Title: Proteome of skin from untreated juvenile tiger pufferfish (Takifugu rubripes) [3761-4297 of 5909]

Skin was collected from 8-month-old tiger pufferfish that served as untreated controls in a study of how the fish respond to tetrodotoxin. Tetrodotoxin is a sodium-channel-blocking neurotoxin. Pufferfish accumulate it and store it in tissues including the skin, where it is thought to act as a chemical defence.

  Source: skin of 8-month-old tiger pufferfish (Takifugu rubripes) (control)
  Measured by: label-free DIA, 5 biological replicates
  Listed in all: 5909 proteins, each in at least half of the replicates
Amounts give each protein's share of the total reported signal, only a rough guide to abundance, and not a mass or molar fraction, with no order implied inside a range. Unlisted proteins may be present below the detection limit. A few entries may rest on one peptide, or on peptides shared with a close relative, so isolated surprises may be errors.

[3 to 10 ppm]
Gene or accession	Description
A0A3B5JX52	MORC family CW-type zinc finger 3a
A0A3B5JXG0	D4, zinc and double PHD fingers family 2, like
A0A3B5JZF2	Uncharacterized protein
A0A3B5K133	Fatty acid amide hydrolase
A0A3B5K347	Citrate lyase beta like
A0A3B5K6E1	C-terminal binding protein 1
A0A3B5K6V1	Discs, large (Drosophila) homolog-associated protein 4a
A0A3B5K7J3	2-oxoadipate dehydrogenase complex component E1
A0A3B5K840	Debranching RNA lariats 1
A0A3B5KB32	Ig-like domain-containing protein
A0A3B5KD27	UPAR/Ly6 domain-containing protein
A0A3B5KFJ8	PDZ GRASP-type domain-containing protein
A0A3B5KHJ8	Golgin A7
A0A3B5KHU3	Zmp:0000000624
A0A3B5KHY4	Galactose-1-phosphate uridylyltransferase
A0A3B5KM71	Uncharacterized protein
A0A3B5KNZ9	Dynein light intermediate chain
A0A3B5KPU1	non-specific serine/threonine protein kinase
A0A674MAY6	Ras-related GTP-binding protein
A0A674MBI5	Kinesin light chain
A0A674MCB2	Immunoglobulin heavy variable 6-1
A0A674MD44	NACHT domain-containing protein
A0A674MFA5	Cytohesin 1a
A0A674MFL5	Apoptotic peptidase activating factor 1
A0A674MFQ1	SIN3 transcription regulator family member Aa
A0A674MG43	SMP-LTD domain-containing protein
A0A674MGI5	Glycogen synthase kinase-3 beta
A0A674MGT0	VLIG-type G domain-containing protein
A0A674MID1	RALBP1 associated Eps domain containing 1
A0A674MIF1	CCR4-NOT transcription complex, subunit 2
A0A674MJ96	non-specific serine/threonine protein kinase
A0A674MJS6	EH domain binding protein 1 like 1
A0A674MK56	Septin
A0A674MK99	Caspase recruitment domain family, member 19
A0A674MKT4	Protein arginine methyltransferase 3
A0A674MLX2	Mitochondrial import inner membrane translocase subunit TIM23
A0A674MQ26	Leucine-rich repeats and calponin homology (CH) domain containing 3
A0A674MQJ2	ELAV-like protein
A0A674MQP3	NACHT domain-containing protein
A0A674MR03	Zinc transporter
A0A674MT55	Cullin 4A
A0A674MTR4	CCR4-NOT transcription complex, subunit 3b
A0A674MUH4	Serpin B6
A0A674N0M0	RING-type domain-containing protein
A0A674N3L9	Fatty acid amide hydrolase 2b
A0A674N4V0	Dehydrogenase/reductase (SDR family) member 11a
A0A674N959	VWFD domain-containing protein
A0A674N9N4	Glucosamine 6-phosphate N-acetyltransferase
A0A674NBE9	RAB interacting factor
A0A674NC51	RAN guanine nucleotide release factor
A0A674NCJ0	RBR-type E3 ubiquitin transferase
A0A674NCQ7	Ig-like domain-containing protein
A0A674NEU0	E3 ubiquitin protein ligase
A0A674NFF6	Polypeptide N-acetylgalactosaminyltransferase
A0A674NLP4	Ig-like domain-containing protein
A0A674NNV0	Uncharacterized protein
A0A674NPY0	NOP2 nucleolar protein homolog (yeast)
A0A674NQK3	Xylulokinase homolog (H. influenzae)
A0A674NRH5	Triadin
A0A674NRW8	Scavenger receptor class B, member 2c
A0A674NTH2	Gamma-glutamyltransferase YwrD
A0A674NU95	NACHT domain-containing protein
A0A674NVP8	TP53 regulated inhibitor of apoptosis 1
A0A674NZS0	Matrix metallopeptidase 14a (membrane-inserted)
A0A674P7D5	Midkine
A0A674P976	WD repeat domain 92
A0A674PC75	Zinc finger CCCH domain-containing protein 15
A0A674PE69	RRM domain-containing protein
A0A674PFK0	Serpin B6
A0A674PHY7	Aryl hydrocarbon receptor 2
A0A674PMT0	BRISC and BRCA1-A complex member 2
A0A674PQ88	Lipocalin/cytosolic fatty-acid binding domain-containing protein
AAK1	AP2-associated protein kinase 1-like
abat	4-aminobutyrate aminotransferase, mitochondrial
abcc3	ABC-type glutathione-S-conjugate transporter
abhd16a	Abhydrolase domain containing 16A
acot7	Acyl-CoA thioesterase 7
acp6	Acid phosphatase 6, lysophosphatidic
ACSS3	Acyl-CoA synthetase short-chain family member 3, mitochondrial
adam17	ADAM metallopeptidase domain 17
adam9b	ADAM metallopeptidase domain 9b
adhfe1	Hydroxyacid-oxoacid transhydrogenase, mitochondrial
agk	Acylglycerol kinase, mitochondrial
ahctf1	AT-hook containing transcription factor 1
alg2	Alpha-1,3/1,6-mannosyltransferase ALG2
ALS2	Alsin-like
ALX4	Homeobox protein aristaless-like 4
ANKRD28	Serine/threonine-protein phosphatase 6 regulatory ankyrin repeat subunit A
ANKS1A	Ankyrin repeat and sterile alpha motif domain containing 1A
ano10	Anoctamin
APLF	Aprataxin and PNKP like factor
APP	Amyloid-beta A4 protein
ARAP1	ArfGAP with RhoGAP domain, ankyrin repeat and PH domain 1
arfip2	ADP ribosylation factor interacting protein 2
arhgap17	Rho GTPase activating protein 17
arhgap25	Rho GTPase activating protein 25
arhgap35	Rho GTPase-activating protein 35
ARMC6	Armadillo repeat containing 6
armh3	Armadillo like helical domain containing 3
ARSB	Arylsulfatase B
asb4	Ankyrin repeat and SOCS box containing 4
asb8	La-related protein 4-like
aspm	Abnormal spindle microtubule assembly
B3GNT3	Hexosyltransferase
bag1	BAG family molecular chaperone regulator 1
bloc1s5	Biogenesis of lysosome-related organelles complex 1 subunit 5
bnip2	BCL2 interacting protein 2
BRCC3	BRCA1/BRCA2-containing complex subunit 3
brix1	Ribosome biogenesis protein BRX1 homolog
btk	non-specific protein-tyrosine kinase
c5h17orf75	Chromosome 5 C17orf75 homolog
cacna2d2	Calcium voltage-gated channel auxiliary subunit alpha2delta 2
capn7	Calpain 7
cav2	Caveolin-2
ccdc25	Coiled-coil domain-containing protein 25
cd2bp2	CD2 (cytoplasmic tail) binding protein 2
cd82	Tetraspanin
cdc73	Cell division cycle 73
CDH2	Cadherin 2
cert1	Ceramide transfer protein
chmp2b	Charged multivesicular body protein 2B
chmp7	Charged multivesicular body protein 7
chordc1	Cysteine and histidine rich domain containing 1
ciao2a	Cytosolic iron-sulfur assembly component 2A
cldn11b	Claudin
cldn28a	Claudin
cluh	Clustered mitochondria protein homolog
cnot8	poly(A)-specific ribonuclease
commd5	COMM domain-containing protein 5
commd9	COMM domain containing 9
COQ6	Ubiquinone biosynthesis monooxygenase COQ6, mitochondrial
cpsf1	Cleavage and polyadenylation specific factor 1
cpsf2	Cleavage and polyadenylation specificity factor subunit 2
CRISPLD2	Cysteine-rich secretory protein LCCL domain-containing 2
CSNK1G2	non-specific serine/threonine protein kinase
CTSD2	Napsin A aspartic peptidase
cyc-a	Cytochrome c-a
cytb	Cytochrome b
DCAF7	DDB1 and CUL4 associated factor 7
DCX	Doublecortin
ddx27	RNA helicase
dhodh	Dihydroorotate dehydrogenase (quinone), mitochondrial
dhrs12la	Dehydrogenase/reductase 12-like a
dhx35	RNA helicase
DIP2C	Disco-interacting protein 2 homolog Ca
DIS3	DIS3 homolog, exosome endoribonuclease and 3'-5' exoribonuclease
dlg1	Disks large homolog 1
dmac2l	Distal membrane arm assembly complex 2 like
dock5	Dedicator of cytokinesis 5
DOCK8	Dedicator of cytokinesis 8
dok1a	IRS-type PTB domain-containing protein
dpp7	Dipeptidyl peptidase 7
Eap30	Vacuolar-sorting protein SNF8
EBF1	Transcription factor COE1-A-like
EHBP1	EH domain binding protein 1
enah	ENAH actin regulator
enpp6	glycerophosphocholine cholinephosphodiesterase
ENY2	Transcription and mRNA export factor ENY2
ero1a	ERO1-like protein alpha
ETV6	ETS variant transcription factor 6
exoc2	Exocyst complex component 2
exoc3	Exocyst complex component 3
exosc4	Exosome component 4
exosc5	Exosome component 5
exosc7	Ribosomal RNA-processing protein 42
FAM114A2	Family with sequence similarity 114 member A2
fam50a	Family with sequence similarity 50 member A
fgTIMP-2a	Metalloproteinase inhibitor 2
FHL3	Four and a half LIM domains 3
fkbp11	peptidylprolyl isomerase
FNDC1	Fibronectin type III domain containing 1
frg1	Protein FRG1
frmd6	FERM domain containing 6
fryl	FRY like transcription coactivator
FYCO1	FYVE and coiled-coil domain-containing protein 1-like
gabpb2	GA binding protein transcription factor subunit beta 2
gclc	Glutamate--cysteine ligase
gda	Guanine deaminase
GFUS	GDP-L-fucose synthase
gipc1	GIPC PDZ domain containing family member 1
GIT2	
gkap1	G kinase anchoring protein 1
GNA14	Guanine nucleotide-binding protein subunit alpha
gne	Glucosamine (UDP-N-acetyl)-2-epimerase/N-acetylmannosamine kinase
golga2	Golgin A2
golga3	Golgin A3
gpalpp1	GPALPP motifs-containing protein 1
grcc10	Protein C10
gripap1	GRIP1 associated protein 1
grsf1	G-rich RNA sequence binding factor 1
GTF2F2	General transcription factor IIF subunit 2
H2RPV6	Leukotriene B4 receptor 2a
H2RQ54	Eukaryotic translation initiation factor 4eb
H2S081	Grass carp reovirus (GCRV)-induced gene 2k
H2SCT4	FAM21/CAPZIP domain-containing protein
H2SH86	TAP binding protein like
H2SKD3	Chemokine interleukin-8-like domain-containing protein
H2T3J4	Tripartite motif-containing protein 54
H2TJD6	CMP/dCMP-type deaminase domain-containing protein
H2TKC5	Regulator of G protein signaling 12a
H2TZF3	RRM domain-containing protein
H2UNP6	Ribonuclease H2 subunit B
HDAC6	Histone deacetylase 6
HMOX2	heme oxygenase (biliverdin-producing)
HSF1	Heat shock transcription factor 1
HYAL2	Hyaluronidase
idnk	Gluconokinase
ikbkg	NF-kappa-B essential modulator
impad1	inositol-phosphate phosphatase
INF2	Inverted formin, FH2 and WH2 domain containing
ints13	Integrator complex subunit 13
ipo4	Importin 4
ITIH5	Inter-alpha-trypsin inhibitor heavy chain 5
itpka	Kinase
kank4	KN motif and ankyrin repeat domains 4
KCTD1	BTB/POZ domain-containing protein KCTD1
kctd2	Potassium channel tetramerization domain containing 2
kdsr	3-dehydrosphinganine reductase
krtcap2	Keratinocyte-associated protein 2
KSR1	Kinase suppressor of ras 1
LGALS8	Galectin
lgalsl	Galectin
LGI1a	Leucine-rich glioma-inactivated protein 1
LLGL1	LLGL scribble cell polarity complex component 1
lmf2	Lipase maturation factor
LOC101061052	LIM domain-containing protein
LOC101061085	Serine/threonine-protein phosphatase 2A 55 kDa regulatory subunit B
LOC101061126	protein-tyrosine-phosphatase
LOC101061169	Beta-galactosidase-like
LOC101061250	Protein-L-isoaspartate O-methyltransferase
LOC101061332	polynucleotide adenylyltransferase
LOC101061494	Protein phosphatase 1H
LOC101061577	Ubiquitin-associated and SH3 domain-containing protein B-like
LOC101061815	Nucleoside diphosphate kinase B
LOC101062096	ATP-binding cassette sub-family F member 2
LOC101062159	Protein yippee-like
LOC101062387	Actin cytoskeleton-regulatory complex protein PAN1-like
LOC101062512	Phosphatidylinositol 3-kinase regulatory subunit alpha
LOC101062594	Alpha-aspartyl dipeptidase-like
LOC101062757	Radixin
LOC101062767	Rab-interacting lysosomal protein
LOC101062906	Argonaute RISC component 1
LOC101063191	Tyrosine-protein kinase
LOC101063536	Probable global transcription activator SNF2L2
LOC101063605	Ubiquitin-conjugating enzyme E2 R2
LOC101063939	non-specific serine/threonine protein kinase
LOC101063965	Golgi apparatus protein 1
LOC101064318	Switch-associated protein 70-like
LOC101064366	Trafficking protein particle complex subunit 6b-like
LOC101064555	Beta/gamma crystallin domain-containing protein 1-like
LOC101064687	NFU1 iron-sulfur cluster scaffold homolog, mitochondrial
LOC101064738	Ras-related protein Rab-8B
LOC101064968	Serine/arginine repetitive matrix protein 2-like
LOC101065630	Coagulation factor XI-like
LOC101065677	LSM14A mRNA processing body assembly factor
LOC101065972	Iron-sulfur cluster assembly scaffold protein IscU-like
LOC101065976	Myozenin 2a
LOC101066033	Occludin-like
LOC101066073	Syntaxin-binding protein 1
LOC101066220	Mitochondrial intermembrane space import and assembly protein 40
LOC101066247	Plasma membrane ascorbate-dependent reductase CYBRD1
LOC101066252	Disco-interacting protein 2 homolog B-A
LOC101066313	Ribosomal RNA-processing protein 40
LOC101066414	F-box only protein 6-like
LOC101066557	Microtubule-associated protein 1S-like
LOC101066717	Solute carrier family 12 member 9-like
LOC101066849	Interferon-inducible GTPase 5-like
LOC101067113	Casein kinase II subunit alpha'-like
LOC101067122	Atypical kinase COQ8A, mitochondrial
LOC101067131	Protein C2-DOMAIN ABA-RELATED 1-like
LOC101067241	26S proteasome non-ATPase regulatory subunit 4
LOC101067303	Integrin beta
LOC101067599	1-acyl-sn-glycerol-3-phosphate acyltransferase gamma
LOC101067673	Acylamino-acid-releasing enzyme
LOC101067715	non-specific serine/threonine protein kinase
LOC101067724	Single-stranded DNA-binding protein 3
LOC101067779	3-ketoacyl-CoA reductase
LOC101067855	Stromal cell-derived factor 2
LOC101067991	Spermatogenesis-associated serine-rich protein 2-like
LOC101068057	Signal transducer and activator of transcription
LOC101068514	28 kDa heat- and acid-stable phosphoprotein-like
LOC101068531	Tetraspanin
LOC101068542	Carboxylic ester hydrolase
LOC101068543	Protein polybromo-1-like
LOC101068694	Lactadherin-like
LOC101068748	poly(ADP-ribose) glycohydrolase
LOC101068854	Acetyl-coenzyme A synthetase
LOC101068870	Pollen-specific leucine-rich repeat extensin-like protein 4
LOC101069808	Ataxin-2-like protein
LOC101069816	Si:ch211-210c8.6
LOC101069822	cAMP-dependent protein kinase catalytic subunit alpha
LOC101069891	PrdX deacylase domain-containing protein 1
LOC101070493	Mitochondrial Rho GTPase
LOC101070549	inositol-polyphosphate 5-phosphatase
LOC101070807	Acylphosphatase
LOC101070926	Ras-related protein Rab-19-like
LOC101070964	Cadherin-5
LOC101070981	Microtubule-associated protein 6 homolog
LOC101071091	Glutamine synthetase
LOC101071127	Proline-, glutamic acid- and leucine-rich protein 1
LOC101071319	Erythrocyte band 7 integral membrane protein-like
LOC101071381	Breast cancer anti-estrogen resistance protein 3-like
LOC101071400	Galectin
LOC101071462	Signal transducer and activator of transcription
LOC101071527	CB1 cannabinoid receptor-interacting protein 1-like
LOC101071684	WD repeat-containing protein 26
LOC101072249	Target of Nesh-SH3-like
LOC101072650	Serine/threonine-protein phosphatase
LOC101072935	poly(A)-specific ribonuclease
LOC101073210	Mitochondrial Rho GTPase
LOC101073239	Fatty acid-binding protein, intestinal-like
LOC101073525	Apolipoprotein D
LOC101073756	Ribosomal protein S6 kinase
LOC101074126	Transmembrane protease serine 4-like
LOC101074212	Homer protein homolog 1-like
LOC101074705	Probable assembly chaperone of rpl4
LOC101074738	Retinoblastoma-binding protein 5
LOC101075143	Melanoregulin-like
LOC101075178	Target of Myb protein 1-like
LOC101075220	Protein FAM83H-like
LOC101075258	Lumican-like
LOC101075403	Sorting nexin-6-like
LOC101075404	Mitochondrial nucleoid factor 1
LOC101075740	Rapunzel
LOC101075853	Collectin-12
LOC101075909	non-specific protein-tyrosine kinase
LOC101075977	Cathepsin L
LOC101076056	V-type proton ATPase subunit a
LOC101076602	Cytochrome c oxidase assembly factor 7
LOC101076774	Regulator of microtubule dynamics protein 3
LOC101076911	Semaphorin-4E-like
LOC101076944	GTPase IMAP family member 4-like
LOC101076978	MICAL-like protein 2
LOC101077341	Ephrin-A1-like
LOC101077456	ferroxidase
LOC101077498	Guanine nucleotide-binding protein subunit beta-5b
LOC101077847	Protein HEXIM-like
LOC101078351	CTD small phosphatase-like protein
LOC101078382	Ubiquitin-conjugating enzyme E2 N
LOC101078557	ADP-ribosylation factor-binding protein GGA1-like
LOC101078628	Synaptotagmin-like protein 3
LOC101078637	peptidylprolyl isomerase
LOC101078677	Tripartite motif-containing protein 16-like
LOC101078768	Large ribosomal subunit protein uL23m
LOC101078870	VIP36-like protein
LOC101079010	A-kinase anchor protein 8-like
LOC101079192	Myosin phosphatase Rho-interacting protein-like
LOC101079354	Neural cell adhesion molecule L1-like protein
LOC101079751	Protein FAM98B-like
LOC105416819	Nectin-4-like
LOC105417006	Si:ch73-173p19.1
LOC105417034	C5a anaphylatoxin chemotactic receptor 1-like
LOC105417127	Ig-like domain-containing protein
LOC115246433	GTPase IMAP family member 8-like
LOC115247556	Stromal cell derived factor 2 like 1
LOC115248359	Cytoskeleton associated protein 5
LOC115250036	Ig-like domain-containing protein
LOC115253279	Cytochrome c oxidase copper chaperone COX17
LOC115253416	Cytochrome c oxidase assembly factor 6 homolog
LOC446072	Coagulation factor VII
LRIG1	Leucine rich repeats and immunoglobulin like domains 1
lypla1	Acyl-protein thioesterase 1
lyve1	Eukaryotic translation initiation factor 4 gamma 2
MALT1	MALT1 paracaspase
map1b	Microtubule associated protein 1B
map2k4	mitogen-activated protein kinase kinase
MAP4K4	non-specific serine/threonine protein kinase
MAPKAPK3	non-specific serine/threonine protein kinase
mat2b	Methionine adenosyltransferase 2 subunit beta
mblac1	Metallo-beta-lactamase domain-containing protein 1
mboat7	Lysophospholipid acyltransferase 7
mcrip1	MAPK regulated corepressor interacting protein 1
meak7	MTOR-associated protein MEAK7
met	receptor protein-tyrosine kinase
mettl3	mRNA m(6)A methyltransferase
mfap1	Microfibril associated protein 1
mindy1	Ubiquitin carboxyl-terminal hydrolase
mkrn2	E3 ubiquitin-protein ligase makorin-2
mmab	Metabolism of cobalamin associated B
MMP11	Stromelysin-3-like
mob3a	MOB kinase activator 3A
mre11	Double-strand break repair protein
mrgbp	MRG domain binding protein
Mrpl10	Large ribosomal subunit protein uL10m
mrpl18	Mitochondrial ribosomal protein L18
mrpl30	Large ribosomal subunit protein uL30m
mrpl46	Large ribosomal subunit protein mL46
MYO3B	Myosin IIIB
naa38	N(alpha)-acetyltransferase 38, NatC auxiliary subunit
NADH1	NADH-ubiquinone oxidoreductase chain 1
NAGLU	Transcription factor A, mitochondrial
nars2	Asparaginyl-tRNA synthetase 2, mitochondrial
NCKIPSD	NCK interacting protein with SH3 domain
negr1	Neuronal growth regulator 1
neu1	Sialidase-1
NFATC2	Nuclear factor of activated T cells 2
NFIB	Nuclear factor 1
nfu1	NFU1 iron-sulfur cluster scaffold homolog, mitochondrial
noc4l	Nucleolar complex associated 4 homolog
nol11	Nucleolar protein 11
nptn	Neuroplastin
nt5c2	Cytosolic purine 5'-nucleotidase
NUBP1	Nucleotide binding protein 1 (MinD homolog, E. coli)
nudcd3	NudC domain containing 3
numb	Protein numb homolog
nup43	Nucleoporin 43
O73807	Extended synaptotagmin-like protein 1a
OSBPL8	Oxysterol-binding protein
p67phox	p67phox protein
pak1ip1	PAK1 interacting protein 1
pcid2	PCI domain-containing protein 2
pde6d	Retinal rod rhodopsin-sensitive cGMP 3',5'-cyclic phosphodiesterase subunit delta
pigk	GPI-anchor transamidase
pigr	Ig-like domain-containing protein
PIP4K2C	Phosphatidylinositol 5-phosphate 4-kinase type-2 gamma
PITPNC1	Phosphatidylinositol transfer protein cytoplasmic 1
PLA2G4A	Phospholipase A2
plcg2	1-phosphatidylinositol 4,5-bisphosphate phosphodiesterase gamma
PLD4	Phospholipase D family member 4
PLXND1	Plexin D1
PNPT1	polyribonucleotide nucleotidyltransferase
poglut1	Protein O-glucosyltransferase 1
poglut3	Protein O-glucosyltransferase 3
pole3	DNA polymerase epsilon subunit 3
polr2j	RNA polymerase II subunit J
PPIC	Peptidyl-prolyl cis-trans isomerase
ppm1e	Protein phosphatase, Mg2+/Mn2+ dependent 1E
ppme1	Protein phosphatase methylesterase 1
ppox	Protoporphyrinogen oxidase
PPP2R2B	Serine/threonine-protein phosphatase 2A 55 kDa regulatory subunit B
ppp2r5c	Serine/threonine protein phosphatase 2A regulatory subunit
ppp4r2	Protein phosphatase 4 regulatory subunit 2
ppp4r3a	SMEK homolog 1
ppp6r3	Protein phosphatase 6 regulatory subunit 3
prg4	Proteoglycan 4
PRKCD	Protein kinase C
prkci	Protein kinase C
prpf18	Pre-mRNA-splicing factor 18
psmd9	Proteasome 26S subunit, non-ATPase 9
PTBP3	Polypyrimidine tract binding protein 3
ptges3l	Prostaglandin E synthase 3 like
PTK7	Protein tyrosine kinase 7 (inactive)
ptpn6	protein-tyrosine-phosphatase
PTPN9	protein-tyrosine-phosphatase
pycr3	Pyrroline-5-carboxylate reductase
pym1	PYM homolog 1, exon junction complex associated factor
rab12	RAB12, member RAS oncogene family
rab23	RAB23, member RAS oncogene family
rabgap1l	RAB GTPase activating protein 1 like
rabggtb	Geranylgeranyl transferase type-2 subunit beta
rabl6b	RAB, member RAS oncogene family-like 6b
RAF1	RAF proto-oncogene serine/threonine-protein kinase
rbm45	RNA binding motif protein 45
rdh14	Retinol dehydrogenase 14
rer1	Protein RER1
retreg2	Reticulophagy regulator family member 2
rfc2	Replication factor C subunit 2
rnaseh2a	Ribonuclease
rnf114	E3 ubiquitin-protein ligase RNF114
rnf141	RING finger protein 141
rnf2	E3 ubiquitin-protein ligase RING2
rnf7	cullin-RING-type E3 NEDD8 transferase
RTN2	Reticulon
saraf	Store-operated calcium entry-associated regulatory factor
SART1	Spliceosome associated factor 1, recruiter of U4/U6.U5 tri-snRNP
scamp2	Secretory carrier-associated membrane protein
scamp4	Secretory carrier-associated membrane protein
scyl2	SCY1 like pseudokinase 2
sec16a	Protein transport protein sec16
selenou1a	Peroxiredoxin-like 2A
sgcg	Gamma-sarcoglycan
sgsh	N-sulfoglucosamine sulfohydrolase
sh3kbp1	SH3 domain containing kinase binding protein 1
slc35b2	Adenosine 3'-phospho 5'-phosphosulfate transporter 1
SLC38A10	Solute carrier family 38 member 10
slmap	Sarcolemma associated protein
snapin	Biogenesis of lysosome-related organelles complex 1 subunit 7
snx30	Sorting nexin-30
SORBS2	Sorbin and SH3 domain containing 2a
SPAG9	Sperm associated antigen 9
SPAST	microtubule-severing ATPase
spryd7	SPRY domain-containing protein 7
SRGAP3	SLIT-ROBO Rho GTPase-activating protein 3-like
srp14	Signal recognition particle 14 kDa protein
srp68	Signal recognition particle subunit SRP68
stambp	STAM binding protein
SUGP1	SURP and G-patch domain containing 1
supt4h1	Transcription elongation factor SPT4
supt6h	Transcription elongation factor spt6
synj2bp	Synaptojanin 2 binding protein
taf10	Transcription initiation factor TFIID subunit 10
taf9	Transcription initiation factor TFIID subunit 9
TBC1D4	TBC1 domain family member 4
tbcc	Tubulin folding cofactor C
tbl2	Transducin beta like 2
TDP2	Tyrosyl-DNA phosphodiesterase 2
tgfbr3	Transforming growth factor beta receptor 3
tie1	receptor protein-tyrosine kinase
timm8b	Mitochondrial import inner membrane translocase subunit
tmco1	Calcium load-activated calcium channel
tnmd	Tenomodulin
tp53i11	Tumor protein p53-inducible protein 11
tpk1	Thiamine pyrophosphokinase
TPP2	Tripeptidyl-peptidase 2
trafd1	TRAF-type zinc finger domain-containing protein 1
trappc1	Trafficking protein particle complex subunit
trappc11	Trafficking protein particle complex subunit 11
trappc13	Trafficking protein particle complex subunit 13
triobpb	TRIO and F-actin binding protein b
TRMT1	tRNA (guanine(26)-N(2))-dimethyltransferase
trmt2a	tRNA (uracil(54)-C(5))-methyltransferase
tspan6	Tetraspanin
ttc9c	Tetratricopeptide repeat domain 9C
UACA	Uveal autoantigen with coiled-coil domains and ankyrin repeats
ubac1	Ubiquitin-associated domain-containing protein 1
ubap2l	Ubiquitin associated protein 2 like
UBASH3B	Ubiquitin associated and SH3 domain containing Ba
ube2j1	E2 ubiquitin-conjugating enzyme
UBXN4	UBX domain-containing protein 4
ugt1a1	UDP-glucuronosyltransferase
UHRF2	E3 ubiquitin-protein ligase UHRF
uxt	Ubiquitously expressed prefoldin like chaperone
VCPIP1	ubiquitinyl hydrolase 1
vps13a	Vacuolar protein sorting 13 homolog A
vps18	Vacuolar protein sorting-associated protein 18 homolog
vps26c	VPS26 endosomal protein sorting factor C
vps33b	Vacuolar protein sorting-associated protein 33B
vps45	Vacuolar protein sorting 45 homolog
vps53	Vacuolar protein sorting-associated protein 53 homolog
WDR37	WD repeat-containing protein 37
wdr82	Twinfilin actin binding protein 2
wdr91	WD repeat-containing protein 91
wtap	Pre-mRNA-splicing regulator WTAP
yipf6	Protein YIPF
YTHDF1	YTH domain-containing family protein
zfyve21	Zinc finger, FYVE domain containing 21
znf839	C2H2-type domain-containing protein